# OsJ_15609 – Elongation factor G, chloroplastic in Oryza sativa

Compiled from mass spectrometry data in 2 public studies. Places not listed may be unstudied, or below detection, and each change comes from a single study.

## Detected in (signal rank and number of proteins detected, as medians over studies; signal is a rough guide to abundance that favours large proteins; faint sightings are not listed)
- leaf [#1100 of 7700 (2 studies, 710 to 1500)]
- seed [#2400 of 6000 (1 study)]

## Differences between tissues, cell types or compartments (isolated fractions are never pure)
- seed vs leaf, in Oryza sativa: 1.9-fold lower (n=3)